## Targeted polar metabolites in human MCF10A breast epithelial cells with wild-type PIK3CA

MCF10A is a non-tumorigenic human breast epithelial cell line grown in growth-factor-supplemented medium. Here the line carries wild-type PIK3CA, which encodes the catalytic subunit of PI3K. Polar metabolites were extracted in cold methanol/acetonitrile/water and measured by targeted HILIC LC-MS in negative ion mode against a panel of about fifty authentic standards.

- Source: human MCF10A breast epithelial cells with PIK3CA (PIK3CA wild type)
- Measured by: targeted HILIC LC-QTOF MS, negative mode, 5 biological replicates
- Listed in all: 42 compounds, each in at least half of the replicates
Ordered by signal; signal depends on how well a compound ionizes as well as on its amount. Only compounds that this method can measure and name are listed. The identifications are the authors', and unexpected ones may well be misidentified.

- Threonine
- Glutamine
- Histidine
- Malic acid
- Taurine
- Glutamic acid
- Fumaric acid
- Lysine
- GABA
- Valine
- Betaine
- Phenylalanine
- Tyrosine
- Creatinine
- Serine
- Homocystine
- Arginine
- Hypoxanthine
- Proline
- Glycine
- Thymine
- Ornithine
- Aspartic acid
- Methionine
- Uracil
- Asparagine
- Leucine
- Succinic acid
- AMP
- Guanosine
- Uridine
- Xanthine
- Citrulline
- NADH
- UMP
- Alanine
- Creatine
- Phosphocreatine
- 2-Oxoglutaric acid
- Allantoin
- Uric acid
- Glutathione

Free amino acids such as threonine, glutamine and histidine give the strongest signals, alongside the TCA cycle intermediates malate and fumarate and the osmolytes taurine and betaine. Peak area in negative-ion mode depends on how well each compound ionizes, so the order across compounds is only a rough guide to relative amounts. Glutathione gives a very weak signal here, which may reflect oxidation or poor detection rather than a true scarcity.